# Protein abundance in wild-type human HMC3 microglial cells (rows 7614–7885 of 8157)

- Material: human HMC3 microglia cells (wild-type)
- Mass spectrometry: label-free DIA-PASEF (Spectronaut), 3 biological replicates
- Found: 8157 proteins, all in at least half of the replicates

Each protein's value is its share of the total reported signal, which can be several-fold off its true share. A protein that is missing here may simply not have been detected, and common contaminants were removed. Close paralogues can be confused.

- RBM41 RNA-binding protein 41 [Q96IZ5]: 4.4 ppm
- ICAM1 Intercellular adhesion molecule 1 [P05362]: 4.4 ppm
- PPP1R9A Neurabin-1 [Q9ULJ8]: 4.4 ppm
- DEPDC1 DEP domain-containing protein 1A [Q5TB30]: 4.4 ppm
- EFNB3 Ephrin-B3 [Q15768]: 4.4 ppm
- FICD Protein adenylyltransferase FICD [Q9BVA6]: 4.4 ppm
- LRRC75A Leucine-rich repeat-containing protein 75A [Q8NAA5]: 4.4 ppm
- TBCCD1 TBCC domain-containing protein 1 [Q9NVR7]: 4.4 ppm
- GPBP1L1 Vasculin-like protein 1 [Q9HC44]: 4.4 ppm
- NET1 Neuroepithelial cell-transforming gene 1 protein [Q7Z628]: 4.4 ppm
- ST3GAL2 CMP-N-acetylneuraminate-beta-galactosamide-alpha-2,3-sialyltransferase 2 [Q16842]: 4.4 ppm
- IQCB1 IQ calmodulin-binding motif-containing protein 1 [Q15051]: 4.4 ppm
- ZCCHC7 Zinc finger CCHC domain-containing protein 7 [Q8N3Z6]: 4.4 ppm
- TEDC2 Tubulin epsilon and delta complex protein 2 [Q7L2K0]: 4.4 ppm
- CTBS Di-N-acetylchitobiase [Q01459]: 4.4 ppm
- E2F8 Transcription factor E2F8 [A0AVK6]: 4.4 ppm
- ZCCHC14 Zinc finger CCHC domain-containing protein 14 [Q8WYQ9]: 4.4 ppm
- GTDC1 tRNA-queuosine alpha-mannosyltransferase [Q4AE62]: 4.4 ppm
- ZBED5 Zinc finger BED domain-containing protein 5 [Q49AG3]: 4.4 ppm
- MCM9 DNA helicase MCM9 [Q9NXL9]: 4.4 ppm
- NUDT14 Uridine diphosphate glucose pyrophosphatase NUDT14 [O95848]: 4.3 ppm
- MROH1 Maestro heat-like repeat-containing protein family member 1 [Q8NDA8]: 4.3 ppm
- FAM133B Protein FAM133B [Q5BKY9]: 4.3 ppm
- CAPN15 Calpain-15 [O75808]: 4.3 ppm
- PATJ InaD-like protein [Q8NI35]: 4.3 ppm
- ZBTB18 Zinc finger and BTB domain-containing protein 18 [Q99592]: 4.3 ppm
- FBN1 Fibrillin-1 [P35555]: 4.3 ppm
- AREL1 Apoptosis-resistant E3 ubiquitin protein ligase 1 [O15033]: 4.3 ppm
- AGPAT4 1-acyl-sn-glycerol-3-phosphate acyltransferase delta [Q9NRZ5]: 4.3 ppm
- STON2 Stonin-2 [Q8WXE9]: 4.3 ppm
- OXLD1 Oxidoreductase-like domain-containing protein 1 [Q5BKU9]: 4.3 ppm
- PPP3CC Serine/threonine-protein phosphatase 2B catalytic subunit gamma isoform [P48454]: 4.3 ppm
- TRAM2 Translocating chain-associated membrane protein 2 [Q15035]: 4.3 ppm
- PRRG1 Transmembrane gamma-carboxyglutamic acid protein 1 [O14668]: 4.3 ppm
- HSSG1 Heat-shock suppressed protein 1 [Q9UL60]: 4.3 ppm
- MTFR2 Mitochondrial fission regulator 2 [Q6P444]: 4.3 ppm
- UQCC4 Ubiquinol-cytochrome c reductase complex assembly factor 4 [Q4G0I0]: 4.3 ppm
- PIDD1 p53-induced death domain-containing protein 1 [Q9HB75]: 4.3 ppm
- METTL22 Methyltransferase-like protein 22 [Q9BUU2]: 4.3 ppm
- KDM4D Lysine-specific demethylase 4D [Q6B0I6]: 4.3 ppm
- B4GALT4 Beta-1,4-galactosyltransferase 4 [O60513]: 4.3 ppm
- ZFPL1 Zinc finger protein-like 1 [O95159]: 4.3 ppm
- KLF12 Krueppel-like factor 12 [Q9Y4X4]: 4.3 ppm
- PCSK9 Proprotein convertase subtilisin/kexin type 9 [Q8NBP7]: 4.3 ppm
- ZKSCAN8 Zinc finger protein with KRAB and SCAN domains 8 [Q15776]: 4.3 ppm
- KCNMA1 Calcium-activated potassium channel subunit alpha-1 [A0A0A0MRC3]: 4.3 ppm
- H2AC21 Histone H2A type 2-B [Q8IUE6]: 4.3 ppm
- EEPD1 Endonuclease/exonuclease/phosphatase family domain-containing protein 1 [Q7L9B9]: 4.3 ppm
- TAPBPL Tapasin-related protein [Q9BX59]: 4.2 ppm, found in 2 of 3
- TMUB2 Transmembrane and ubiquitin-like domain-containing protein 2 [Q71RG4]: 4.2 ppm
- CERS1 Ceramide synthase 1 [P27544]: 4.2 ppm
- RFXANK DNA-binding protein RFXANK [O14593]: 4.2 ppm
- COQ7 NADPH-dependent 3-demethoxyubiquinone 3-hydroxylase, mitochondrial [Q99807]: 4.2 ppm
- FEM1A Protein fem-1 homolog A [Q9BSK4]: 4.2 ppm
- ANKRD13D Ankyrin repeat domain-containing protein 13D [Q6ZTN6]: 4.2 ppm
- MFGE8 Lactadherin [Q08431]: 4.2 ppm
- FCGRT IgG receptor FcRn large subunit p51 [P55899]: 4.2 ppm
- CEP290 Centrosomal protein of 290 kDa [O15078]: 4.2 ppm
- ITGB1BP1 Integrin beta-1-binding protein 1 [O14713]: 4.2 ppm
- ZNF250 Zinc finger protein 250 [P15622]: 4.2 ppm
- LMO4 LIM domain transcription factor LMO4 [P61968]: 4.2 ppm
- SNRNP25 U11/U12 small nuclear ribonucleoprotein 25 kDa protein [Q9BV90]: 4.2 ppm
- CASP1 Caspase-1 [P29466]: 4.1 ppm
- TTC8 Tetratricopeptide repeat protein 8 [Q8TAM2]: 4.1 ppm
- NFATC3 Nuclear factor of activated T-cells, cytoplasmic 3 [Q12968]: 4.1 ppm
- ANKRD16 Ankyrin repeat domain-containing protein 16 [Q6P6B7]: 4.1 ppm
- DUS4L-BCAP29 DUS4L-BCAP29 readthrough [A0A669KAY5]: 4.1 ppm
- STK16 Serine/threonine-protein kinase 16 [O75716]: 4.1 ppm
- SLC7A6 Y+L amino acid transporter 2 [Q92536]: 4.1 ppm
- SLC66A2 Solute carrier family 66 member 2 [Q8N2U9]: 4.1 ppm
- RFXAP Regulatory factor X-associated protein [O00287]: 4.1 ppm
- PAX6 Paired box protein Pax-6 [P26367]: 4.1 ppm
- A0A1V1FTP4 Dolichyl-phosphate-mannose--protein mannosyltransferase: 4.1 ppm
- KLC3 Kinesin light chain 3 [Q6P597]: 4.1 ppm
- CLOCK Circadian locomoter output cycles protein kaput [O15516]: 4.1 ppm
- RFX7 DNA-binding protein RFX7 [Q2KHR2]: 4.1 ppm
- CPT1C Palmitoyl thioesterase CPT1C [Q8TCG5]: 4.1 ppm
- HFE Hereditary hemochromatosis protein [Q30201]: 4.1 ppm
- VANGL2 Vang-like protein 2 [Q9ULK5]: 4.1 ppm
- CCBE1 Collagen and calcium-binding EGF domain-containing protein 1 [Q6UXH8]: 4.1 ppm
- SNCA Alpha-synuclein [P37840]: 4.1 ppm
- B3GALT6 Beta-1,3-galactosyltransferase 6 [Q96L58]: 4 ppm
- KLHL5 Kelch-like protein 5 [Q96PQ7]: 4 ppm
- FBXO46 F-box only protein 46 [Q6PJ61]: 4 ppm
- MPP7 MAGUK p55 subfamily member 7 [Q5T2T1]: 4 ppm
- AP5S1 AP-5 complex subunit sigma-1 [Q9NUS5]: 4 ppm
- TLCD2 TLC domain-containing protein 2 [A6NGC4]: 4 ppm
- SATB2 DNA-binding protein SATB2 [Q9UPW6]: 4 ppm
- ATXN1 Ataxin-1 [P54253]: 4 ppm
- B3GNTL1 Queuosine-tRNA galactosyltransferase [Q67FW5]: 4 ppm, found in 2 of 3
- CLDN11 Claudin-11 [O75508]: 4 ppm
- PUS10 tRNA pseudouridine synthase Pus10 [Q3MIT2]: 4 ppm
- EDEM1 ER degradation-enhancing alpha-mannosidase-like protein 1 [Q92611]: 4 ppm
- KATNBL1 KATNB1-like protein 1 [Q9H079]: 4 ppm
- BRAF non-specific serine/threonine protein kinase [H7C560]: 4 ppm
- TXNDC11 Thioredoxin domain-containing protein 11 [Q6PKC3]: 4 ppm
- ZNF483 Zinc finger protein 483 [Q8TF39]: 4 ppm
- PCBD2 Pterin-4-alpha-carbinolamine dehydratase 2 [Q9H0N5]: 4 ppm
- CLCN7 H(+)/Cl(-) exchange transporter 7 [P51798]: 4 ppm
- AK5 Adenylate kinase isoenzyme 5 [Q9Y6K8]: 3.9 ppm
- PCED1A PC-esterase domain-containing protein 1A [Q9H1Q7]: 3.9 ppm
- GRHL1 Grainyhead-like protein 1 homolog [Q9NZI5]: 3.9 ppm
- FZR1 Fizzy-related protein homolog [Q9UM11]: 3.9 ppm
- KIF21B Kinesin-like protein KIF21B [O75037]: 3.9 ppm
- FHOD3 FH1/FH2 domain-containing protein 3 [Q2V2M9]: 3.9 ppm
- RMND5B E3 ubiquitin-protein transferase RMND5B [Q96G75]: 3.9 ppm
- INTU Protein inturned [Q9ULD6]: 3.9 ppm
- CNTRL Centriolin [Q7Z7A1]: 3.9 ppm
- ZC3H12C Probable ribonuclease ZC3H12C [Q9C0D7]: 3.9 ppm
- TNFRSF12A Tumor necrosis factor receptor superfamily member 12A [Q9NP84]: 3.9 ppm
- IMPACT Protein IMPACT [Q9P2X3]: 3.9 ppm
- ADAMTS15 A disintegrin and metalloproteinase with thrombospondin motifs 15 [Q8TE58]: 3.9 ppm
- CCNE1 G1/S-specific cyclin-E1 [P24864]: 3.9 ppm
- METTL18 Histidine protein methyltransferase 1 homolog [O95568]: 3.9 ppm
- HERPUD1 Homocysteine-responsive endoplasmic reticulum-resident ubiquitin-like domain member 1 protein [Q15011]: 3.9 ppm
- NRIP1 Nuclear receptor-interacting protein 1 [P48552]: 3.9 ppm
- RNF5 E3 ubiquitin-protein ligase RNF5 [Q99942]: 3.9 ppm
- SPEG Striated muscle preferentially expressed protein kinase [Q15772]: 3.9 ppm
- MCL1 Induced myeloid leukemia cell differentiation protein Mcl-1 [Q07820]: 3.9 ppm
- ATP11A Phospholipid-transporting ATPase IH [P98196]: 3.9 ppm
- SLC20A1 Sodium-dependent phosphate transporter 1 [Q8WUM9]: 3.8 ppm
- SEMA3B Semaphorin-3B [Q13214]: 3.8 ppm
- PTP4A1 Protein tyrosine phosphatase type IVA 1 [Q93096]: 3.8 ppm
- C1QL1 C1q-related factor [O75973]: 3.8 ppm
- FBXW9 F-box/WD repeat-containing protein 9 [Q5XUX1]: 3.8 ppm
- UBALD1 UBA-like domain-containing protein 1 [Q8TB05]: 3.8 ppm
- KIZ Centrosomal protein kizuna [Q2M2Z5]: 3.8 ppm
- TEN1 CST complex subunit TEN1 [Q86WV5]: 3.8 ppm
- TP73 Tumor protein p73 [O15350]: 3.8 ppm
- RILP Rab-interacting lysosomal protein [Q96NA2]: 3.8 ppm
- RAB11FIP2 Rab11 family-interacting protein 2 [Q7L804]: 3.8 ppm
- TMCO6 Transmembrane and coiled-coil domain-containing protein 6 [Q96DC7]: 3.8 ppm
- POLR1H DNA-directed RNA polymerase I subunit RPA12 [Q9P1U0]: 3.8 ppm
- ALDH3B1 Aldehyde dehydrogenase family 3 member B1 [P43353]: 3.8 ppm
- ZDHHC8 Palmitoyltransferase ZDHHC8 [Q9ULC8]: 3.8 ppm
- TMED1 Transmembrane emp24 domain-containing protein 1 [Q13445]: 3.8 ppm
- SLC43A2 Large neutral amino acids transporter small subunit 4 [Q8N370]: 3.7 ppm
- ZNF219 Zinc finger protein 219 [Q9P2Y4]: 3.7 ppm
- NEU3 Sialidase-3 [Q9UQ49]: 3.7 ppm
- TRPM4 Transient receptor potential cation channel subfamily M member 4 [Q8TD43]: 3.7 ppm
- PLEKHG4 Puratrophin-1 [Q58EX7]: 3.7 ppm
- FERRY3 Ferry endosomal RAB5 effector complex subunit 3 [Q9NQ89]: 3.7 ppm
- KMT2E Inactive histone-lysine N-methyltransferase 2E [Q8IZD2]: 3.7 ppm
- SGK3 Serine/threonine-protein kinase Sgk3 [Q96BR1]: 3.7 ppm
- LIPE Hormone-sensitive lipase [Q05469]: 3.7 ppm
- PSTPIP2 Proline-serine-threonine phosphatase-interacting protein 2 [Q9H939]: 3.7 ppm
- H2BC26 Histone H2B type 3-B [Q8N257]: 3.7 ppm
- MRPL34 Large ribosomal subunit protein bL34m [Q9BQ48]: 3.7 ppm
- ZNF66 Zinc finger protein 66 [Q6ZN08]: 3.6 ppm
- RASSF1 Ras association domain-containing protein 1 [Q9NS23]: 3.6 ppm
- HDAC5 Histone deacetylase 5 [Q9UQL6]: 3.6 ppm
- CD74-Ntrk1 Tyrosine-protein kinase receptor [U6FVB0]: 3.6 ppm
- RXRA Retinoic acid receptor RXR-alpha [P19793]: 3.6 ppm
- CEP70 Centrosomal protein of 70 kDa [Q8NHQ1]: 3.6 ppm
- TK2 Thymidine kinase 2, mitochondrial [O00142]: 3.6 ppm, found in 2 of 3
- NECAP1 Adaptin ear-binding coat-associated protein 1 [Q8NC96]: 3.6 ppm
- B3KW44 tRNA N(3)-methylcytidine methyltransferase: 3.6 ppm
- FOXJ2 Forkhead box protein J2 [Q9P0K8]: 3.6 ppm
- MLLT6 Protein AF-17 [P55198]: 3.6 ppm
- MEX3A RNA-binding protein MEX3A [A1L020]: 3.6 ppm
- ZBTB1 Zinc finger and BTB domain-containing protein 1 [Q9Y2K1]: 3.6 ppm
- SNAPC5 snRNA-activating protein complex subunit 5 [O75971]: 3.6 ppm
- SFMBT1 Scm-like with four MBT domains protein 1 [Q9UHJ3]: 3.6 ppm
- SYPL1 Synaptophysin-like protein 1 [Q16563]: 3.6 ppm
- LAMB3 Laminin subunit beta-3 [Q13751]: 3.6 ppm
- ADAM19 Disintegrin and metalloproteinase domain-containing protein 19 [Q9H013]: 3.6 ppm
- DIPK2A Divergent protein kinase domain 2A [Q8NDZ4]: 3.5 ppm
- ING4 Inhibitor of growth protein 4 [Q9UNL4]: 3.5 ppm
- GPANK1 G patch domain and ankyrin repeat-containing protein 1 [O95872]: 3.5 ppm
- SELENOH Selenoprotein H [Q8IZQ5]: 3.5 ppm
- ARL16 ADP ribosylation factor like GTPase 16 [B4E3H0]: 3.5 ppm
- CIR1 Corepressor interacting with RBPJ 1 [Q86X95]: 3.5 ppm
- SNX11 Sorting nexin-11 [Q9Y5W9]: 3.5 ppm
- TBC1D32 Protein broad-minded [Q96NH3]: 3.5 ppm
- A0A024R8Q0 Septin 9, isoform CRA_b: 3.5 ppm
- NCOA1 Nuclear receptor coactivator 1 [Q15788]: 3.5 ppm
- FAM171A1 Protein FAM171A1 [Q5VUB5]: 3.5 ppm
- MTRFR Mitochondrial translation release factor in rescue [Q9H3J6]: 3.5 ppm
- FAM200C Protein FAM200C [Q8IZ13]: 3.5 ppm
- FGD6 FYVE, RhoGEF and PH domain-containing protein 6 [Q6ZV73]: 3.5 ppm
- ASPHD1 Aspartate beta-hydroxylase domain-containing protein 1 [Q5U4P2]: 3.5 ppm
- TBC1D1 TBC1 domain family member 1 [Q86TI0]: 3.5 ppm
- GLI2 Zinc finger protein GLI2 [P10070]: 3.5 ppm
- ZNF532 Zinc finger protein 532 [Q9HCE3]: 3.5 ppm
- KIAA0513 Uncharacterized protein KIAA0513 [O60268]: 3.5 ppm
- FAM13B Protein FAM13B [Q9NYF5]: 3.5 ppm
- TAF11 Transcription initiation factor TFIID subunit 11 [Q15544]: 3.5 ppm
- PRIMPOL DNA-directed primase/polymerase protein [Q96LW4]: 3.5 ppm
- TMEM131L Transmembrane protein 131-like [A2VDJ0]: 3.5 ppm
- ARHGAP6 Rho GTPase-activating protein 6 [O43182]: 3.5 ppm
- CCNI Cyclin-I [Q14094]: 3.4 ppm
- hCG_40298 Phosphatidylinositol-glycan biosynthesis class X protein [C9JFU3]: 3.4 ppm
- TRIM8 E3 ubiquitin-protein ligase TRIM8 [Q9BZR9]: 3.4 ppm
- RNASEL 2-5A-dependent ribonuclease [Q05823]: 3.4 ppm
- CDH1 Cadherin-1 [P12830]: 3.4 ppm
- WWC1 Protein KIBRA [Q8IX03]: 3.4 ppm
- DKK1 Dickkopf-related protein 1 [O94907]: 3.4 ppm
- SH3BP5 SH3 domain-binding protein 5 [O60239]: 3.4 ppm
- PHLDA3 Pleckstrin homology-like domain family A member 3 [Q9Y5J5]: 3.4 ppm
- B4DFZ3 cDNA FLJ60483, highly similar to Homo sapiens 2-aminoadipic 6-semialdehyde dehydrogenase (AASDH), mRNA: 3.4 ppm
- PHC1 Polyhomeotic-like protein 1 [P78364]: 3.4 ppm
- RIPK4 Receptor-interacting serine/threonine-protein kinase 4 [P57078]: 3.4 ppm
- PLCE1 1-phosphatidylinositol 4,5-bisphosphate phosphodiesterase epsilon-1 [Q9P212]: 3.4 ppm
- PGGHG Protein-glucosylgalactosylhydroxylysine glucosidase [Q32M88]: 3.4 ppm
- KCND1 A-type voltage-gated potassium channel KCND1 [Q9NSA2]: 3.4 ppm, found in 2 of 3
- SGCE Sarcoglycan epsilon isoform 1 [A0A2R8Y4E3]: 3.4 ppm
- SIDT2 SID1 transmembrane family member 2 [Q8NBJ9]: 3.4 ppm
- BTBD7 BTB/POZ domain-containing protein 7 [Q9P203]: 3.3 ppm
- PIK3AP1 Phosphoinositide 3-kinase adapter protein 1 [Q6ZUJ8]: 3.3 ppm
- ZNF395 Zinc finger protein 395 [Q9H8N7]: 3.3 ppm
- SNAPC1 snRNA-activating protein complex subunit 1 [Q16533]: 3.3 ppm
- FAM98C Protein FAM98C [Q17RN3]: 3.3 ppm
- FHDC1 FH2 domain-containing protein 1 [Q9C0D6]: 3.3 ppm
- ARMCX2 Armadillo repeat-containing X-linked protein 2 [Q7L311]: 3.3 ppm
- L3MBTL3 Lethal(3)malignant brain tumor-like protein 3 [Q96JM7]: 3.3 ppm
- MFSD9 Major facilitator superfamily domain-containing protein 9 [Q8NBP5]: 3.3 ppm
- ACAP3 Arf-GAP with coiled-coil, ANK repeat and PH domain-containing protein 3 [Q96P50]: 3.3 ppm
- ARHGAP26 Rho GTPase-activating protein 26 [Q9UNA1]: 3.3 ppm
- PCDHGA11 Protocadherin gamma-A11 [Q9Y5H2]: 3.3 ppm
- LRCH2 Leucine-rich repeat and calponin homology domain-containing protein 2 [Q5VUJ6]: 3.3 ppm
- GDPGP1 GDP-D-glucose phosphorylase 1 [Q6ZNW5]: 3.3 ppm
- SHISA2 Protein shisa-2 homolog [Q6UWI4]: 3.3 ppm
- PRDM15 PR domain zinc finger protein 15 [P57071]: 3.3 ppm
- SIPA1L2 Signal-induced proliferation-associated 1-like protein 2 [Q9P2F8]: 3.3 ppm
- MAP7 Ensconsin [Q14244]: 3.3 ppm
- CAND2 Cullin-associated NEDD8-dissociated protein 2 [O75155]: 3.3 ppm
- DISP2 Protein dispatched homolog 2 [A7MBM2]: 3.2 ppm
- CNTLN Centlein [Q9NXG0]: 3.2 ppm
- PPRC1 Peroxisome proliferator-activated receptor gamma coactivator-related protein 1 [Q5VV67]: 3.2 ppm
- RUBCN Run domain Beclin-1-interacting and cysteine-rich domain-containing protein [Q92622]: 3.2 ppm
- CEP112 Centrosomal protein of 112 kDa [Q8N8E3]: 3.2 ppm
- SASH1 SAM and SH3 domain-containing protein 1 [O94885]: 3.2 ppm
- PCGF3 Polycomb group RING finger protein 3 [Q3KNV8]: 3.2 ppm
- HELB DNA helicase B [Q8NG08]: 3.2 ppm
- DTWD1 tRNA-uridine aminocarboxypropyltransferase 1 [Q8N5C7]: 3.2 ppm
- UBE2E2 Ubiquitin conjugating enzyme E2 E2 [C9J180]: 3.2 ppm
- DHRSX Polyprenol dehydrogenase [Q8N5I4]: 3.2 ppm
- CEP295 Centrosomal protein of 295 kDa [Q9C0D2]: 3.2 ppm
- DTX3 Probable E3 ubiquitin-protein ligase DTX3 [Q8N9I9]: 3.2 ppm
- SARAF Store-operated calcium entry-associated regulatory factor [Q96BY9]: 3.2 ppm
- LOXL1 Lysyl oxidase homolog 1 [Q08397]: 3.2 ppm
- Mgu Uroporphyrinogen-III synthase [P10746]: 3.2 ppm
- ZNF777 Zinc finger protein 777 [Q9ULD5]: 3.2 ppm
- MTMR4 Phosphatidylinositol-3,5-bisphosphate 3-phosphatase MTMR4 [Q9NYA4]: 3.2 ppm
- JAM3 Junctional adhesion molecule C [Q9BX67]: 3.2 ppm
- ELAVL2 ELAV-like protein 2 [Q12926]: 3.2 ppm
- SLC16A7 Monocarboxylate transporter 2 [O60669]: 3.2 ppm
- CRIP1 Cysteine-rich protein 1 [P50238]: 3.1 ppm
- OSER1 Oxidative stress-responsive serine-rich protein 1 [Q9NX31]: 3.1 ppm
- ZNF195 Zinc finger protein 195 [O14628]: 3.1 ppm
- N4BP2L2 NEDD4-binding protein 2-like 2 [Q92802]: 3.1 ppm, found in 2 of 3
- YY1AP1 YY1-associated protein 1 [Q9H869]: 3.1 ppm
- SHROOM3 Protein Shroom3 [Q8TF72]: 3.1 ppm
- AMFR E3 ubiquitin-protein ligase AMFR [Q9UKV5]: 3.1 ppm
- MAP3K11 Mitogen-activated protein kinase kinase kinase 11 [Q16584]: 3.1 ppm
- IGSF3 Immunoglobulin superfamily member 3 [O75054]: 3.1 ppm
- TGFBR1 TGF-beta receptor type-1 [P36897]: 3.1 ppm
- UHMK1 Serine/threonine-protein kinase Kist [Q8TAS1]: 3.1 ppm
- EID1 EP300-interacting inhibitor of differentiation 1 [Q9Y6B2]: 3.1 ppm
- UBE3D E3 ubiquitin-protein ligase E3D [Q7Z6J8]: 3.1 ppm
- C2CD2L Phospholipid transfer protein C2CD2L [O14523]: 3.1 ppm
- ZNF391 Zinc finger protein 391 [Q9UJN7]: 3.1 ppm
- CCNT2 Cyclin-T2 [O60583]: 3.1 ppm
- CD274 Programmed cell death 1 ligand 1 [Q9NZQ7]: 3.1 ppm
- ZNF672 Zinc finger protein 672 [Q499Z4]: 3.1 ppm
- NPTXR Neuronal pentraxin receptor [O95502]: 3.1 ppm
- PIGO GPI ethanolamine phosphate transferase 3, catalytic subunit [Q8TEQ8]: 3.1 ppm
- XYLB Xylulose kinase [O75191]: 3 ppm
- ZNF689 Zinc finger protein 689 [Q96CS4]: 3 ppm
- ZDHHC18 Palmitoyltransferase ZDHHC18 [Q9NUE0]: 3 ppm
- G9BZK0 Glyceraldehyde-3-phosphate dehydrogenase: 3 ppm
- ADAMTS3 A disintegrin and metalloproteinase with thrombospondin motifs 3 [O15072]: 3 ppm